Title: SCO6197 (Secreted protein), Streptomyces coelicolor

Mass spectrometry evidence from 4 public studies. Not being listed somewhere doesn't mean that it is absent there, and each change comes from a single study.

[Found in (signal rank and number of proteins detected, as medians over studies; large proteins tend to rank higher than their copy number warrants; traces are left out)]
cultured cells; rank 1100 of 1900 (4 studies, 990 to 1300)

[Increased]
Streptomyces coelicolor colonies grown on SFM agar; strain 9H1A vs wild type: 1.6× (n=3)

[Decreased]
Streptomyces coelicolor colonies grown on SFM agar; strain 2H1A vs wild type: 2.1× (n=3)